Trypanosoma cruzi Tc00.1047053511237.10 (Thimet oligopeptidase, putative)

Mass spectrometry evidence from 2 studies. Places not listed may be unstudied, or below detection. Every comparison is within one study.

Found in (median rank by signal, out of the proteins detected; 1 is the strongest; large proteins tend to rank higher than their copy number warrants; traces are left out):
- amastigotes — no. 270 of 4700 (1 study)
- epimastigotes — no. 390 of 7500 (1 study)
- cultured cells — no. 380 of 1900 (1 study)
- trypomastigotes — no. 500 of 3400 (1 study)
- cultured cells — no. 490 of 1900 (1 study)